# TCDM_02127, Eukaryotic translation initiation factor 3 subunit 7-like protein, Trypanosoma cruzi

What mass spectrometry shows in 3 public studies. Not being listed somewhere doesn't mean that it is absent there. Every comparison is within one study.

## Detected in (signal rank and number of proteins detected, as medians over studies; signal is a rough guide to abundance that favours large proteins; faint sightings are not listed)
cultured cells  #470 of 3200 (3 studies, 310 to 590)
cultured cells (Trypanosoma cruzi with Rattus norvegicus)  #750 of 3100 (1 study)
cultured cells  #1300 of 1900 (1 study)

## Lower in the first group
Trypanosoma cruzi Sylvio X10 metacyclic trypomastigotes purified from culture vs Trypanosoma cruzi Sylvio X10 epimastigotes from axenic culture; metacyclic trypomastigotes vs epimastigotes: 1.6-fold (n=4)
Trypanosoma cruzi Sylvio X10 amastigotes purified from infected H9-C2 cardiomyocyte cultures vs Trypanosoma cruzi Sylvio X10 epimastigotes from axenic culture; amastigotes vs epimastigotes: 2.2-fold (n=4)